# grp Glutamate uptake regulatory protein, Zymomonas mobilis

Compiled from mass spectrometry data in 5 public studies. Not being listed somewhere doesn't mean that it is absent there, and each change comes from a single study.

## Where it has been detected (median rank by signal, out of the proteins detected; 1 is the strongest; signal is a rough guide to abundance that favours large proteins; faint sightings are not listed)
- cultured cells	#1000 of 1600 (3 studies, 850 to 1100)

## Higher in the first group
- Zymomonas mobilis ZM4 cultures grown anaerobically; 25% hydrolysate vs minimal medium: 1.9x (n=3)
- Zymomonas mobilis ZM4 cultures grown anaerobically; 50% hydrolysate vs minimal medium: 2.1x (n=3)
- Zymomonas mobilis ZM4 cultures grown anaerobically; 100% hydrolysate vs minimal medium: 1.6x (n=3)

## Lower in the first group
- Zymomonas mobilis ZM4 cells grown in rich medium with glucose; aerobic vs anaerobic growth, rich medium, stationary phase: 1.9x (n=3)